Protein composition of human synovial fluid from rheumatoid arthritis and spondyloarthritis patients

Synovial fluid, the lubricating fluid that fills joint cavities, was aspirated from inflamed joints of people with rheumatoid arthritis or spondyloarthritis and digested with trypsin for label-free shotgun proteomics. Synovial fluid forms largely as a filtrate of blood plasma, supplemented by molecules made by the joint lining and by infiltrating immune cells. Both disease groups are combined here to describe the typical protein content of arthritic synovial fluid.

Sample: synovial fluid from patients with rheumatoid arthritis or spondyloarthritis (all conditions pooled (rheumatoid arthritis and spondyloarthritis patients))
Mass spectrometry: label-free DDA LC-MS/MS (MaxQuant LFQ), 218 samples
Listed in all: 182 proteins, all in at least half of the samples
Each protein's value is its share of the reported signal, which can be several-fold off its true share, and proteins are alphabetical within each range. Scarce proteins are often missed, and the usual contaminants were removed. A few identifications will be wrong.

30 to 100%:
ALB Albumin

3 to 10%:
APOA1 Apolipoprotein A-I
IGHG1 Immunoglobulin heavy constant gamma 1
SERPINA1 Alpha-1-antitrypsin
TF Serotransferrin

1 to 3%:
A2M Alpha-2-macroglobulin
APOB Apolipoprotein B-100
C3 Complement C3
FN1 Fibronectin
HPX Hemopexin
IGHA1 Immunoglobulin heavy constant alpha 1
IGHG2 Immunoglobulin heavy constant gamma 2
IGKC Immunoglobulin kappa constant
ORM1 Alpha-1-acid glycoprotein 1
TTR Transthyretin

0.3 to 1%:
A1BG Alpha-1B-glycoprotein
APOA2 Apolipoprotein A-II
APOA4 Apolipoprotein A-IV
C4A Complement C4-A
CP Ceruloplasmin
FGA Fibrinogen alpha chain
FGB Fibrinogen beta chain
FGG Fibrinogen gamma chain
GC Vitamin D-binding protein
HP Haptoglobin
IGHG3 Immunoglobulin heavy constant gamma 3
IGHV1-46 Immunoglobulin heavy variable 1-46
IGLL5/IGLC1 Immunoglobulin lambda-like polypeptide 5
KNG1 Kininogen-1
SERPINA3 Alpha-1-antichymotrypsin
SERPINC1 Antithrombin-III

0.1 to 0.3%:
APOH Beta-2-glycoprotein 1
AZGP1 Zinc-alpha-2-glycoprotein
C9 Complement component C9
CA1 Carbonic anhydrase 1
CA2 Carbonic anhydrase 2
CFB Complement factor B
CFH Complement factor H
CLU Clusterin
F2 Prothrombin
GSN Gelsolin
HRG Histidine-rich glycoprotein
IGHG4 Immunoglobulin heavy constant gamma 4
IGHM Immunoglobulin heavy constant mu
IGHV3-66 Immunoglobulin heavy variable 3-66
IGKV3-20 Immunoglobulin kappa variable 3-20
IGKV4-1 Immunoglobulin kappa variable 4-1
ITIH1 Inter-alpha-trypsin inhibitor heavy chain H1
ITIH2 Inter-alpha-trypsin inhibitor heavy chain H2
ITIH4 Inter-alpha-trypsin inhibitor heavy chain H4
ORM2 Alpha-1-acid glycoprotein 2
PLG Plasminogen
SERPING1 Plasma protease C1 inhibitor
VTN Vitronectin

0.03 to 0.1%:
ACTB Actin, cytoplasmic 1
AFM Afamin
AGT Angiotensinogen
AHSG Alpha-2-HS-glycoprotein
AMBP Protein AMBP
APOC1 Apolipoprotein C-I
APOE Apolipoprotein E
C5 Complement C5
C8A Complement component C8 alpha chain
C8G Complement component C8 gamma chain
CFI Complement factor I
CRTAC1 Cartilage acidic protein 1
F12 Coagulation factor XII
HBB Hemoglobin subunit beta
HPR Haptoglobin-related protein
IGFALS Insulin-like growth factor-binding protein complex acid labile subunit
IGHV3-23 Immunoglobulin heavy variable 3-23
IGHV3-9 Immunoglobulin heavy variable 3-9
IGKV1-33/IGKV1D-33 Immunoglobulin kappa variable 1-33
IGKV1D-39/IGKV1-39 Immunoglobulin kappa variable 1D-39
IGKV2-28/IGKV2D-28 Immunoglobulin kappa variable 2-28
IGKV3D-20 Immunoglobulin kappa variable 3D-20
LRG1 Leucine-rich alpha-2-glycoprotein
LUM Lumican
PGLYRP2 N-acetylmuramoyl-L-alanine amidase
PON1 Serum paraoxonase/arylesterase 1
PRG4 Proteoglycan 4
RBP4 Retinol-binding protein 4
S100A9 Protein S100-A9
SERPINA6 Corticosteroid-binding globulin
SERPINF1 Pigment epithelium-derived factor
SERPINF2 Alpha-2-antiplasmin

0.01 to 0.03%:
APCS Serum amyloid P-component
APOC2 Apolipoprotein C-II
APOC3 Apolipoprotein C-III
C1R Complement C1r subcomponent
C1S Complement C1s subcomponent
C2 Complement C2
C4B Complement C4-B
C4BPA C4b-binding protein alpha chain
C6 Complement component C6
C7 Complement component C7
C8B Complement component C8 beta chain
CD5L CD5 antigen-like
CFD Complement factor D
CLEC3B Tetranectin
CRP C-reactive protein
IGHV3-21 Immunoglobulin heavy variable 3-21
IGHV3-49 Immunoglobulin heavy variable 3-49
IGHV5-51 Immunoglobulin heavy variable 5-51
IGKV1-27 Immunoglobulin kappa variable 1-27
IGKV1-5 Immunoglobulin kappa variable 1-5
IGKV1-9 Immunoglobulin kappa variable 1-9
IGKV2D-30/IGKV2-30 Immunoglobulin kappa variable 2D-30
IGLV3-19 Immunoglobulin lambda variable 3-19
ITIH3 Inter-alpha-trypsin inhibitor heavy chain H3
KLKB1 Plasma kallikrein
LBP Lipopolysaccharide-binding protein
LCP1 Plastin-2
MMP3 Stromelysin-1
NQO1 NAD(P)H dehydrogenase [quinone] 1
PLTP Phospholipid transfer protein
PROS1 Vitamin K-dependent protein S
SAA1 Serum amyloid A-1 protein
SERPINA4 Kallistatin
SERPINA7 Thyroxine-binding globulin
SERPIND1 Heparin cofactor 2

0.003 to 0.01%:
APOD Apolipoprotein D
APOL1 Apolipoprotein L1
ATRN Attractin
BTD Biotinidase
CAT Catalase
CD14 Monocyte differentiation antigen CD14
COMP Cartilage oligomeric matrix protein
CPN2 Carboxypeptidase N subunit 2
EFEMP1 EGF-containing fibulin-like extracellular matrix protein 1
ENO1 Alpha-enolase
F10 Coagulation factor X
GAPDH Glyceraldehyde-3-phosphate dehydrogenase
IGHV1-69D/IGHV1-69 Immunoglobulin heavy variable 1-69D
IGHV3-30-5/IGHV3-30 Immunoglobulin heavy variable 3-30-5
IGHV3-64 Immunoglobulin heavy variable 3-64
IGKV2-24 Immunoglobulin kappa variable 2-24
IGKV2-40/IGKV2D-40 Immunoglobulin kappa variable 2-40
IGLL1 Immunoglobulin lambda-like polypeptide 1
LGALS3BP Galectin-3-binding protein
LTF Lactotransferrin
PFN1 Profilin-1
PKM Pyruvate kinase PKM
PTGDS Prostaglandin-H2 D-isomerase
PZP Pregnancy zone protein
TGFBI Transforming growth factor-beta-induced protein ig-h3

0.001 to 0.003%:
ANXA1 Annexin A1
C1RL Complement C1r subcomponent-like protein
C4BPB C4b-binding protein beta chain
CD163 Scavenger receptor cysteine-rich type 1 protein M130
COL6A3 Collagen alpha-3(VI) chain
CPB2 Carboxypeptidase B2
ECM1 Extracellular matrix protein 1
FBLN1 Fibulin-1
FCGR3A Low affinity immunoglobulin gamma Fc region receptor III-A
FCN3 Ficolin-3
GPX3 Glutathione peroxidase 3
IGHV3-43D/IGHV3-43 Immunoglobulin heavy variable 3-43D
IGHV4-4 Immunoglobulin heavy variable 4-4
IGKV1-12/IGKV1D-12 Immunoglobulin kappa variable 1-12
IGKV1-13/IGKV1D-13 Immunoglobulin kappa variable 1-13
IGKV1-16 Immunoglobulin kappa variable 1-16
LGALS1 Galectin-1
LYZ Lysozyme C
MMP2 72 kDa type IV collagenase
PPIA Peptidyl-prolyl cis-trans isomerase A
S100A12 Protein S100-A12
SERPINA5 Plasma serine protease inhibitor
SHBG Sex hormone-binding globulin
VIM Vimentin

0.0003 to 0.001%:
ACAN Aggrecan core protein
CAP1 Adenylyl cyclase-associated protein 1
CFL1 Cofilin-1
CTSG Cathepsin G
IGLV3-21 Immunoglobulin lambda variable 3-21
LCN2 Neutrophil gelatinase-associated lipocalin
MPO Myeloperoxidase
MSN Moesin
PGAM1/PGAM2/PGAM4 Phosphoglycerate mutase 1
PGK1 Phosphoglycerate kinase 1
TAGLN2 Transgelin-2
TKT Transketolase

Albumin leads the list by a wide margin, followed by immunoglobulins, apolipoproteins, transferrin, protease inhibitors such as alpha-1-antitrypsin and alpha-2-macroglobulin, and complement components, much as in plasma. Acute-phase proteins such as alpha-1-acid glycoprotein, alpha-1-antichymotrypsin, haptoglobin and fibrinogen are prominent, in keeping with joint inflammation. Carbonic anhydrases 1 and 2 are red-cell proteins and may partly reflect blood in the aspirates. The replicates are technical triplicate runs of each patient's sample, so they represent fewer individuals than runs.